# Gallus gallus Myosin light polypeptide 6 (MYL4)

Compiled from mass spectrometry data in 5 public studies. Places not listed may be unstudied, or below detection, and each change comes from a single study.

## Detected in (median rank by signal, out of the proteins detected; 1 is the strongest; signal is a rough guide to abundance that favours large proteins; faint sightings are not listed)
  brain | no. 450 of 6300 (1 study)
  midbrain | no. 490 of 5800 (1 study)
  chondrogenic micromass culture | no. 760 of 5900 (1 study)
  liver | no. 1200 of 5300 (1 study)

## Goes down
  day 6 vs day 1 of chondrogenic culture — chondrogenic micromass cultures from chicken embryonic limb bud chondroprogenitor cells — 1.7× (n=3)

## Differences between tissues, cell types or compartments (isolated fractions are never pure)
  migrasomes (trypsin) vs cell body — Gallus gallus embryo cells — 4.8× higher (n=2)